Plasma metabolites in male liver-specific growth hormone receptor knockout mice versus Cre-negative controls (positive mode)

The growth hormone receptor was deleted only in the liver, using Cre recombinase, and these male mice were compared with Cre-negative littermates. Because the liver is the main source of circulating IGF-1, this deletion lowers blood IGF-1 while leaving growth hormone signalling in other tissues intact. Plasma was taken from young adults after a 4-hour fast.

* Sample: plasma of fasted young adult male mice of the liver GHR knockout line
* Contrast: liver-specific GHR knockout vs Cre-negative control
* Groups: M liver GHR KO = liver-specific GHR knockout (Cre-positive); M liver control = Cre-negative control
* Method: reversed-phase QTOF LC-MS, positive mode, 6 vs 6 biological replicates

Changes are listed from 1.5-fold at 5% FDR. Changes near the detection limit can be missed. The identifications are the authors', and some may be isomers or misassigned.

Of 57 compounds tested, 1 was higher and none lower in “M liver GHR KO” than in “M liver control”.

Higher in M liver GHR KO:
* 2-Hydroxyquinoline | 2.2×, 6/6 agree

2-Hydroxyquinoline is higher in knockouts. It is at or below detection in many male control animals.